Chlamydomonas reinhardtii Cytochrome c oxidase subunit II (cox2b)

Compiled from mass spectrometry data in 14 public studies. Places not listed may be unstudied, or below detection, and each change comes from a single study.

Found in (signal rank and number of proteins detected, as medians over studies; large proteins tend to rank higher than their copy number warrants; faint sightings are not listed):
• cultured cells [no. 320 of 1900 (10 studies, middle half 260 to 380)]

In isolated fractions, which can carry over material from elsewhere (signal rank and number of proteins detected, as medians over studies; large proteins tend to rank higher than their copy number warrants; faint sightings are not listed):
• cultured cells, thylakoid membranes [no. 76 of 1300 (1 study)]
• thylakoids, BN-PAGE gel region [no. 81 of 820 (1 study)]
• cultured cells, mitochondria [no. 98 of 600 (1 study)]
• cultured cells, thylakoids [no. 190 of 2200 (1 study)]
• chloroplasts, thylakoid membranes [no. 85 of 380 (1 study)]
• cultured cells, membranes [no. 280 of 1800 (1 study)]